N-Palmitoyltyrosine

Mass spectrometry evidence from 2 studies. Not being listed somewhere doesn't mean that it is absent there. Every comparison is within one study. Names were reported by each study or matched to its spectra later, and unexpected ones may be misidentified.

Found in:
- blood serum (Mus musculus) | 1 study
- feces (Mus musculus) | 1 study
- CD8+ T cells (Mus musculus) | 1 study

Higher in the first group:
- G6pd knockout vs G6pd control, in activated splenic naive CD8+ T cells from male C57BL/6J mice, cultured with anti-CD3, anti-CD28 and IL-2 for 24 h: 7.8x (n=3)
- grain-based chow vs low-fiber purified diet, both with anti-PD-1, in feces of female C57BL/6J mice bearing subcutaneous tumors: 16x (n=6)

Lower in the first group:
- low-fiber purified diet vs chow, both with anti-PD-1, in serum of female C57BL/6J mice bearing subcutaneous tumors: 2.7x (n=8)